Title: Large ribosomal subunit protein bL19 (rplS), Pseudomonas putida [Q88MV3]

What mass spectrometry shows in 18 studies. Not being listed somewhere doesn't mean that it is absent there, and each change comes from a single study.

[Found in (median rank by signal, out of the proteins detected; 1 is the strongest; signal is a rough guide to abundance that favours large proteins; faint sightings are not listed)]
cultured cells: #83 of 2000 (17 studies, middle half 62 to 140)

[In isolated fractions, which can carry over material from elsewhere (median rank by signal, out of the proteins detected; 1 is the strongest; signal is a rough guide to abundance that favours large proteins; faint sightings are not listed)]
cultured cells, membranes: #90 of 2400 (1 study)

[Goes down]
CRISPRi of PP_0812, PP_0815 vs control strain — Pseudomonas putida KT2440 isoprenol-producing CRISPRi strains — 1.7-fold (n=3)
CRISPRi of PP_0813, PP_0815, PP_1317 vs control strain — Pseudomonas putida KT2440 isoprenol-producing CRISPRi strains — 1.7-fold (n=3)
CRISPRi PP_0368+PP_0751+PP_0812+PP_0815 vs control strain — Pseudomonas putida KT2440 CRISPRi strains engineered for isoprenol production — 1.7-fold (n=3)
CRISPRi PP_0368+PP_0751+PP_0812 vs control strain — Pseudomonas putida KT2440 CRISPRi strains engineered for isoprenol production — 1.5-fold (n=3)
CRISPRi PP_0368+PP_0812+PP_0813+PP_0815 vs control strain — Pseudomonas putida KT2440 CRISPRi strains engineered for isoprenol production — 1.7-fold (n=3)
CRISPRi PP_0368+PP_0812+PP_0815+PP_2136 vs control strain — Pseudomonas putida KT2440 CRISPRi strains engineered for isoprenol production — 1.5-fold (n=3); this study has 2 more such comparisons